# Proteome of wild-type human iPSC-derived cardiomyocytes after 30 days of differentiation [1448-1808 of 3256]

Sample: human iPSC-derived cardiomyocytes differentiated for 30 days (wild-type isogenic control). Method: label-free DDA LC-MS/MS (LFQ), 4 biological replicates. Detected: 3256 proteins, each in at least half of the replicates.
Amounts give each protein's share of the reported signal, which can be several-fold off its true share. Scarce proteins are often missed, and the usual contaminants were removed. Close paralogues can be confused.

rank	gene	protein name	share (ppm)
1448	OLA1	Obg-like ATPase 1	44
1449	GLO1	Lactoylglutathione lyase	44
1450	TXNDC12	Thioredoxin domain-containing protein 12	44
1451	GOLGA2	Golgin subfamily A member 2	44
1452	EBNA1BP2	Probable rRNA-processing protein EBP2	44
1453	PLAA	Phospholipase A-2-activating protein	44
1454	RO60	RNA-binding protein RO60	44
1455	PCNA	Proliferating cell nuclear antigen	44
1456	AARS2	Alanine--tRNA ligase, mitochondrial	44
1457	GALC	Galactocerebrosidase	44
1458	ILK	Scaffold protein ILK	44
1459	MFGE8	Lactadherin	44
1460	SRSF5	Serine/arginine-rich splicing factor 5	44
1461	BCAP29	B-cell receptor-associated protein 29	44
1462	PRPF3	U4/U6 small nuclear ribonucleoprotein Prp3	44
1463	RPA2	Replication protein A 32 kDa subunit	44
1464	MT-CYB	Cytochrome b	44
1465	CSNK2A2	Casein kinase II subunit alpha'	44
1466	ABAT	4-aminobutyrate aminotransferase, mitochondrial	44
1467	LRPAP1	Alpha-2-macroglobulin receptor-associated protein	44
1468	IGF2R	Cation-independent mannose-6-phosphate receptor	44
1469	ACAD8	Isobutyryl-CoA dehydrogenase, mitochondrial	44
1470	RBP1	Retinol-binding protein 1	43
1471	SF3B6	Splicing factor 3B subunit 6	43
1472	TMEM165	Putative divalent cation/proton antiporter TMEM165	43
1473	RSU1	Ras suppressor protein 1	43
1474	APOOL	MICOS complex subunit MIC27	43
1475	DHCR7	7-dehydrocholesterol reductase	43
1476	ZMPSTE24	CAAX prenyl protease 1 homolog	43
1477	RBM12	RNA-binding protein 12	43
1478	TMEM256	Transmembrane protein 256	43
1479	MRPS14	Small ribosomal subunit protein uS14m	43
1480	NUCB2	Nucleobindin-2	43
1481	COX7A2L	Cytochrome c oxidase subunit 7A2-like, mitochondrial	43
1482	EIF3J	Eukaryotic translation initiation factor 3 subunit J	43
1483	CCDC47	PAT complex subunit CCDC47	42
1484	CISD2	CDGSH iron-sulfur domain-containing protein 2	42
1485	CORO1B	Coronin-1B	42
1486	ELMOD2	ELMO domain-containing protein 2	42
1487	MRPL44	Large ribosomal subunit protein mL44	42
1488	ERGIC1	Endoplasmic reticulum-Golgi intermediate compartment protein 1	42
1489	PTGES3	Prostaglandin E synthase 3	42
1490	POLR2A	DNA-directed RNA polymerase II subunit RPB1	42
1491	PTPRD	Receptor-type tyrosine-protein phosphatase delta	42
1492	HIBCH	3-hydroxyisobutyryl-CoA hydrolase, mitochondrial	42
1493	ABCD3	ATP-binding cassette sub-family D member 3	42
1494	POR	NADPH--cytochrome P450 reductase	42
1495	TEX10	Testis-expressed protein 10	42
1496	KAT8	Histone acetyltransferase KAT8	42
1497	BOP1	Ribosome biogenesis protein BOP1	42
1498	YARS2	Tyrosine--tRNA ligase, mitochondrial	41
1499	STX12	Syntaxin-12	41
1500	ADRM1	Proteasomal ubiquitin receptor ADRM1	41
1501	BCL2L13	Bcl-2-like protein 13	41
1502	MRPL23	Large ribosomal subunit protein uL23m	41
1503	ANKRD1	Ankyrin repeat domain-containing protein 1	41
1504	MVP	Major vault protein	41
1505	ARPC5L	Actin-related protein 2/3 complex subunit 5-like protein	41
1506	EIF3D	Eukaryotic translation initiation factor 3 subunit D	41
1507	MPC2	Mitochondrial pyruvate carrier 2	41
1508	IBA57	Iron-sulfur cluster assembly factor IBA57, mitochondrial	41
1509	MRPS26	Small ribosomal subunit protein mS26	41
1510	FKBP1A	Peptidyl-prolyl cis-trans isomerase FKBP1A	41
1511	CHMP4B	Charged multivesicular body protein 4b	41
1512	TM9SF3	Transmembrane 9 superfamily member 3	40
1513	HDHD5	Haloacid dehalogenase-like hydrolase domain-containing 5	40
1514	EHD4	EH domain-containing protein 4	40
1515	SNRPB2	U2 small nuclear ribonucleoprotein B''	40
1516	SMCHD1	Structural maintenance of chromosomes flexible hinge domain-containing protein 1	40
1517	MTX1	Metaxin-1	40
1518	ENAH	Protein enabled homolog	40
1519	PGAM2	Phosphoglycerate mutase 2	40
1520	PFKL	ATP-dependent 6-phosphofructokinase, liver type	40
1521	MRPL2	Large ribosomal subunit protein uL2m	40
1522	PDS5B	Sister chromatid cohesion protein PDS5 homolog B	40
1523	TXNRD1	Thioredoxin reductase 1, cytoplasmic	40
1524	SORT1	Sortilin	40
1525	COQ9	Ubiquinone biosynthesis protein COQ9, mitochondrial	40
1526	RBFOX2/RBFOX1/RBFOX3	RNA binding protein fox-1 homolog 2	40
1527	TIMM23/TIMM23B	Mitochondrial import inner membrane translocase subunit Tim23	40
1528	RPL37A	Large ribosomal subunit protein eL43	40
1529	COPZ1	Coatomer subunit zeta-1	40
1530	HIGD1A	HIG1 domain family member 1A, mitochondrial	40
1531	BAG6	Large proline-rich protein BAG6	39
1532	DNAJA3	DnaJ homolog subfamily A member 3, mitochondrial	39
1533	EEF1E1	Eukaryotic translation elongation factor 1 epsilon-1	39
1534	MRPS30	Large ribosomal subunit protein mL65	39
1535	ACAT2	Acetyl-CoA acetyltransferase, cytosolic	39
1536	MRPL50	Large ribosomal subunit protein mL50	39
1537	RANBP3	Ran-binding protein 3	39
1538	PRMT5	Protein arginine N-methyltransferase 5	39
1539	SYNPO2	Synaptopodin-2	39
1540	SNAP23	Synaptosomal-associated protein 23	39
1541	AP3B1	AP-3 complex subunit beta-1	39
1542	NMNAT1	Nicotinamide/nicotinic acid mononucleotide adenylyltransferase 1	39
1543	EMC2	ER membrane protein complex subunit 2	39
1544	SUMO1/SUMO1P1	Small ubiquitin-related modifier 1	39
1545	ABCB7	Iron-sulfur clusters transporter ABCB7, mitochondrial	39
1546	EIF1	Eukaryotic translation initiation factor 1	39
1547	GNAI3	Guanine nucleotide-binding protein G(i) subunit alpha-3	39
1548	PDAP1	28 kDa heat- and acid-stable phosphoprotein	39
1549	DCXR	L-xylulose reductase	39
1550	MT-ND4	NADH-ubiquinone oxidoreductase chain 4	39
1551	XPNPEP3	Xaa-Pro aminopeptidase 3	39
1552	NPC2	NPC intracellular cholesterol transporter 2	38
1553	IMPDH2	Inosine-5'-monophosphate dehydrogenase 2	38
1554	MTCH1	Mitochondrial carrier homolog 1	38
1555	CLTA	Clathrin light chain A	38
1556	DPY30	Protein dpy-30 homolog	38
1557	EIF3K	Eukaryotic translation initiation factor 3 subunit K	38
1558	NSUN2	RNA cytosine C(5)-methyltransferase NSUN2	38
1559	ALPK3	Alpha-protein kinase 3	38
1560	SYPL1	Synaptophysin-like protein 1	38
1561	PES1	Pescadillo homolog	38
1562	ADNP	Activity-dependent neuroprotector homeobox protein	38
1563	PACS1	Phosphofurin acidic cluster sorting protein 1	38
1564	MLYCD	Malonyl-CoA decarboxylase, mitochondrial	38
1565	RAB18	Ras-related protein Rab-18	38
1566	CMAS	N-acylneuraminate cytidylyltransferase	38
1567	GLIPR2	Golgi-associated plant pathogenesis-related protein 1	38
1568	NSF	Vesicle-fusing ATPase	38
1569	SEPHS1	Selenide, water dikinase 1	38
1570	NUP62	Nuclear pore glycoprotein p62	38
1571	MT-ND1	NADH-ubiquinone oxidoreductase chain 1	37
1572	MICALL1	MICAL-like protein 1	37
1573	RANBP1	Ran-specific GTPase-activating protein	37
1574	CENPV	Centromere protein V	37
1575	MTA1	Metastasis-associated protein MTA1	37
1576	METAP2	Methionine aminopeptidase 2	37
1577	DYNC1LI1	Cytoplasmic dynein 1 light intermediate chain 1	37
1578	ERO1A	ERO1-like protein alpha	37
1579	GADD45GIP1	Large ribosomal subunit protein mL64	37
1580	GOSR2	Golgi SNAP receptor complex member 2	37
1581	PLOD3	Multifunctional procollagen lysine hydroxylase and glycosyltransferase LH3	37
1582	SEC13	Protein SEC13 homolog	37
1583	ACSL1	Long-chain-fatty-acid--CoA ligase 1	37
1584	SSR3	Translocon-associated protein subunit gamma	37
1585	GOLIM4	Golgi integral membrane protein 4	36
1586	TMEM205	Transmembrane protein 205	36
1587	EPHX1	Epoxide hydrolase 1	36
1588	SIRPA	Tyrosine-protein phosphatase non-receptor type substrate 1	36
1589	GFM2	Ribosome-releasing factor 2, mitochondrial	36
1590	MT-CO3	Cytochrome c oxidase subunit 3	36
1591	USP39	Ubiquitin carboxyl-terminal hydrolase 39	36
1592	LYAR	Cell growth-regulating nucleolar protein	36
1593	PPIC	Peptidyl-prolyl cis-trans isomerase C	36
1594	ESD	S-formylglutathione hydrolase	36
1595	PRKAA1	5'-AMP-activated protein kinase catalytic subunit alpha-1	36
1596	BAX	Apoptosis regulator BAX	36
1597	MFAP1	Microfibrillar-associated protein 1	36
1598	CHLSN	Protein cholesin	36
1599	CDKN2AIP	CDKN2A-interacting protein	36
1600	MIX23	Protein MIX23	36
1601	KLC1	Kinesin light chain 1	36
1602	NUDT5	ADP-sugar pyrophosphatase	36
1603	ACOX1	Peroxisomal acyl-coenzyme A oxidase 1	35
1604	LNPEP	Leucyl-cystinyl aminopeptidase	35
1605	RAB5B	Ras-related protein Rab-5B	35
1606	TOR1AIP1	Torsin-1A-interacting protein 1	35
1607	EMILIN1	EMILIN-1	35
1608	CES1	Liver carboxylesterase 1	35
1609	ATP6V1C1	V-type proton ATPase subunit C 1	35
1610	ANP32E	Acidic leucine-rich nuclear phosphoprotein 32 family member E	35
1611	MOGS	Mannosyl-oligosaccharide glucosidase	35
1612	EXOG	Nuclease EXOG, mitochondrial	35
1613	CDS2	Phosphatidate cytidylyltransferase 2	35
1614	METAP1	Methionine aminopeptidase 1	35
1615	RRP1	Ribosomal RNA processing protein 1 homolog A	35
1616	MRPS25	Small ribosomal subunit protein mS25	35
1617	RPF2	Ribosome production factor 2 homolog	35
1618	RBM10	RNA-binding protein 10	35
1619	SPG7	Mitochondrial inner membrane m-AAA protease component paraplegin	35
1620	MRTO4	mRNA turnover protein 4 homolog	34
1621	CPSF1	Cleavage and polyadenylation specificity factor subunit 1	34
1622	MICOS13	MICOS complex subunit MIC13	34
1623	DBNL	Drebrin-like protein	34
1624	SUGT1	Protein SGT1 homolog	34
1625	SAE1	SUMO-activating enzyme subunit 1	34
1626	DYNC1I2	Cytoplasmic dynein 1 intermediate chain 2	34
1627	EMC7	Endoplasmic reticulum membrane protein complex subunit 7	34
1628	GNL3	Guanine nucleotide-binding protein-like 3	34
1629	NDUFA11	NADH dehydrogenase [ubiquinone] 1 alpha subcomplex subunit 11	34
1630	SNX3	Sorting nexin-3	34
1631	MRPL28	Large ribosomal subunit protein bL28m	34
1632	DIPK2A	Divergent protein kinase domain 2A	34
1633	GPS1	COP9 signalosome complex subunit 1	34
1634	PPP1R7	Protein phosphatase 1 regulatory subunit 7	34
1635	SH3GLB1	Endophilin-B1	34
1636	STAU1	Double-stranded RNA-binding protein Staufen homolog 1	34
1637	STRN3	Striatin-3	33
1638	EPPK1	Epiplakin	33
1639	CDK9	Cyclin-dependent kinase 9	33
1640	VWA8	von Willebrand factor A domain-containing protein 8	33
1641	SLC12A4	Solute carrier family 12 member 4	33
1642	TMED7	Transmembrane emp24 domain-containing protein 7	33
1643	PLEKHA5	Pleckstrin homology domain-containing family A member 5	33
1644	MCU	Calcium uniporter protein, mitochondrial	33
1645	TBL1XR1	F-box-like/WD repeat-containing protein TBL1XR1	33
1646	MRPL21	Large ribosomal subunit protein bL21m	33
1647	RBM15	RNA-binding protein 15	33
1648	NMT1	Glycylpeptide N-tetradecanoyltransferase 1	33
1649	YTHDF3	YTH domain-containing family protein 3	33
1650	TMEM70	Transmembrane protein 70, mitochondrial	33
1651	KPNA4	Importin subunit alpha-3	33
1652	PDCD5	Programmed cell death protein 5	33
1653	MRPL16	Large ribosomal subunit protein uL16m	33
1654	PPIL1	Peptidyl-prolyl cis-trans isomerase-like 1	33
1655	ASNS	Asparagine synthetase [glutamine-hydrolyzing]	33
1656	XPNPEP1	Xaa-Pro aminopeptidase 1	33
1657	CUL3	Cullin-3	33
1658	ARPC1B	Actin-related protein 2/3 complex subunit 1B	33
1659	ABCE1	ATP-binding cassette sub-family E member 1	32
1660	MRRF	Ribosome-recycling factor, mitochondrial	32
1661	MIA3	Transport and Golgi organization protein 1 homolog	32
1662	CAST	Calpastatin	32
1663	RAD21	Double-strand-break repair protein rad21 homolog	32
1664	ZC3H18	Zinc finger CCCH domain-containing protein 18	32
1665	BLMH	Bleomycin hydrolase	32
1666	HAGH	Hydroxyacylglutathione hydrolase, mitochondrial	32
1667	GPC6	Glypican-6	32
1668	NCSTN	Nicastrin	32
1669	SGTA	Small glutamine-rich tetratricopeptide repeat-containing protein alpha	32
1670	SEC24C	Protein transport protein Sec24C	32
1671	PFN2	Profilin-2	32
1672	SRSF4	Serine/arginine-rich splicing factor 4	32
1673	KDM1A	Lysine-specific histone demethylase 1A	32
1674	MX1	Interferon-induced GTP-binding protein Mx1	32
1675	COPS3	COP9 signalosome complex subunit 3	32
1676	GATAD2B	Transcriptional repressor p66-beta	32
1677	TMTC3	Protein O-mannosyl-transferase TMTC3	32
1678	NPPA	Natriuretic peptides A	32
1679	FKBP2	Peptidyl-prolyl cis-trans isomerase FKBP2	32
1680	MRPL40	Large ribosomal subunit protein mL40	32
1681	ARPC5	Actin-related protein 2/3 complex subunit 5	32
1682	CSTF1	Cleavage stimulation factor subunit 1	32
1683	PDLIM7	PDZ and LIM domain protein 7	32
1684	SERPINB6	Serpin B6	32
1685	NAXE	NAD(P)H-hydrate epimerase	31
1686	MRPL24	Large ribosomal subunit protein uL24m	31
1687	PAFAH1B3	Platelet-activating factor acetylhydrolase IB subunit alpha1	31
1688	CGNL1	Cingulin-like protein 1	31
1689	BCS1L	Mitochondrial chaperone BCS1	31
1690	MICAL3	[F-actin]-monooxygenase MICAL3	31
1691	BDH1	D-beta-hydroxybutyrate dehydrogenase, mitochondrial	31
1692	SMARCB1	SWI/SNF-related matrix-associated actin-dependent regulator of chromatin subfamily B member 1	31
1693	ACTR1B	Beta-centractin	31
1694	KDELR2/KDELR1	ER lumen protein-retaining receptor 2	31
1695	DDX27	Probable ATP-dependent RNA helicase DDX27	31
1696	CUX1	Homeobox protein cut-like 1	31
1697	YAP1	Transcriptional coactivator YAP1	31
1698	NDUFAF2	NADH dehydrogenase [ubiquinone] 1 alpha subcomplex assembly factor 2	31
1699	MRPL14	Large ribosomal subunit protein uL14m	31
1700	MRPL17	Large ribosomal subunit protein bL17m	31
1701	CHAMP1	Chromosome alignment-maintaining phosphoprotein 1	31
1702	TMX1	Thioredoxin-related transmembrane protein 1	31
1703	HDAC1	Histone deacetylase 1	31
1704	MAPK1	Mitogen-activated protein kinase 1	31
1705	RRP12	RRP12-like protein	31
1706	CTBP1	C-terminal-binding protein 1	30
1707	NFU1	NFU1 iron-sulfur cluster scaffold homolog, mitochondrial	30
1708	SCO1	Protein SCO1 homolog, mitochondrial	30
1709	ZC3HAV1	Zinc finger CCCH-type antiviral protein 1	30
1710	RAE1	mRNA export factor RAE1	30
1711	RDH14	Retinol dehydrogenase 14	30
1712	TBRG4	FAST kinase domain-containing protein 4	30
1713	DNAJC5	DnaJ homolog subfamily C member 5	30
1714	MRPS15	Small ribosomal subunit protein uS15m	30
1715	ATP2B1	Plasma membrane calcium-transporting ATPase 1	30
1716	PPP1CB	Serine/threonine-protein phosphatase PP1-beta catalytic subunit	30
1717	NCOA5	Nuclear receptor coactivator 5	30
1718	LARP1	La-related protein 1	30
1719	CDK5RAP3	CDK5 regulatory subunit-associated protein 3	30
1720	GDI1	Rab GDP dissociation inhibitor alpha	30
1721	MRPL38	Large ribosomal subunit protein mL38	30
1722	SPRYD4	SPRY domain-containing protein 4	30
1723	ITGB1BP2	Integrin beta-1-binding protein 2	30
1724	S100A11	Protein S100-A11	30
1725	HSPB6	Heat shock protein beta-6	30
1726	ENDOG	Endonuclease G, mitochondrial	30
1727	POFUT1	GDP-fucose protein O-fucosyltransferase 1	30
1728	DUT	Deoxyuridine 5'-triphosphate nucleotidohydrolase, mitochondrial	30
1729	HCN4	Potassium/sodium hyperpolarization-activated cyclic nucleotide-gated channel 4	30
1730	MRPL52	Large ribosomal subunit protein mL52	30
1731	HLA-A	HLA class I histocompatibility antigen, A alpha chain	29
1732	MYOF	Myoferlin	29
1733	L2HGDH	L-2-hydroxyglutarate dehydrogenase, mitochondrial	29
1734	PVR	Poliovirus receptor	29
1735	STAM	Signal transducing adapter molecule 1	29
1736	SRPRA	Signal recognition particle receptor subunit alpha	29
1737	PHPT1	14 kDa phosphohistidine phosphatase	29
1738	LGMN	Legumain	29
1739	SLC1A4	Neutral amino acid transporter A	29
1740	LAMB2	Laminin subunit beta-2	29
1741	RBPMS2	RNA-binding protein with multiple splicing 2	29
1742	CTNNBL1	Beta-catenin-like protein 1	29
1743	CYFIP1	Cytoplasmic FMR1-interacting protein 1	29
1744	SEC61G	Protein transport protein Sec61 subunit gamma	29
1745	NUDT4	Diphosphoinositol polyphosphate phosphohydrolase 2	29
1746	CLPB	Mitochondrial disaggregase	29
1747	NUP107	Nuclear pore complex protein Nup107	29
1748	COMT	Catechol O-methyltransferase	29
1749	RRP1B	Ribosomal RNA processing protein 1 homolog B	29
1750	CRABP2	Cellular retinoic acid-binding protein 2	29
1751	RHOG	Rho-related GTP-binding protein RhoG	29
1752	DNAJC13	DnaJ homolog subfamily C member 13	28
1753	LRRFIP1	Leucine-rich repeat flightless-interacting protein 1	28
1754	MPDU1	Mannose-P-dolichol utilization defect 1 protein	28
1755	LBR	Delta(14)-sterol reductase LBR	28
1756	NDUFAF4	NADH dehydrogenase [ubiquinone] 1 alpha subcomplex assembly factor 4	28
1757	UBXN1	UBX domain-containing protein 1	28
1758	SNX2	Sorting nexin-2	28
1759	LAS1L	Ribosomal biogenesis protein LAS1L	28
1760	CAD	Multifunctional protein CAD	28
1761	ITGA5	Integrin alpha-5	28
1762	PIGS	GPI-anchor transamidase component PIGS	28
1763	NDUFS6	NADH dehydrogenase [ubiquinone] iron-sulfur protein 6, mitochondrial	28
1764	CHCHD6	MICOS complex subunit MIC25	28
1765	HEXA	Beta-hexosaminidase subunit alpha	28
1766	IRF2BPL	Probable E3 ubiquitin-protein ligase IRF2BPL	28
1767	DDT/DDTL	D-dopachrome decarboxylase	28
1768	GIGYF2	GRB10-interacting GYF protein 2	28
1769	VBP1	Prefoldin subunit 3	28
1770	STRN4	Striatin-4	28
1771	UBQLN2	Ubiquilin-2	28
1772	OSBPL8	Oxysterol-binding protein-related protein 8	28
1773	AGFG1	Arf-GAP domain and FG repeat-containing protein 1	28
1774	SLC39A7	Zinc transporter SLC39A7	28
1775	RAD50	DNA repair protein RAD50	28
1776	VPS26A	Vacuolar protein sorting-associated protein 26A	28
1777	CDC42BPB	Serine/threonine-protein kinase MRCK beta	28
1778	MAT2A	S-adenosylmethionine synthase isoform type-2	28
1779	COL6A1	Collagen alpha-1(VI) chain	27
1780	CLTB	Clathrin light chain B	27
1781	TMED5	Transmembrane emp24 domain-containing protein 5	27
1782	TMEM14C	Transmembrane protein 14C	27
1783	LUC7L3	Luc7-like protein 3	27
1784	ZRANB2	Zinc finger Ran-binding domain-containing protein 2	27
1785	HEATR1	HEAT repeat-containing protein 1	27
1786	CLU	Clusterin	27
1787	CWC15	Spliceosome-associated protein CWC15 homolog	27
1788	HARS1	Histidine--tRNA ligase, cytoplasmic	27
1789	ECHDC3	Enoyl-CoA hydratase domain-containing protein 3, mitochondrial	27
1790	TMEM97	Sigma intracellular receptor 2	27
1791	AKAP13	A-kinase anchor protein 13	27
1792	HSPB8	Heat shock protein beta-8	27
1793	CEBPZ	CCAAT/enhancer-binding protein zeta	27
1794	DDX39A	ATP-dependent RNA helicase DDX39A	27
1795	IKBIP	Inhibitor of nuclear factor kappa-B kinase-interacting protein	27
1796	PXN	Paxillin	27
1797	MYO1B	Unconventional myosin-Ib	27
1798	TOM1	Target of Myb1 membrane trafficking protein	27
1799	HK2	Hexokinase-2	26
1800	RBM26	RNA-binding protein 26	26
1801	PYROXD2	Pyridine nucleotide-disulfide oxidoreductase domain-containing protein 2	26
1802	CRMP1	Dihydropyrimidinase-related protein 1	26
1803	SCAMP2	Secretory carrier-associated membrane protein 2	26
1804	NAGA	Alpha-N-acetylgalactosaminidase	26
1805	GLYR1	Cytokine-like nuclear factor N-PAC	26
1806	NPNT	Nephronectin	26
1807	PEA15	Astrocytic phosphoprotein PEA-15	26
1808	DHTKD1	2-oxoadipate dehydrogenase complex component E1	26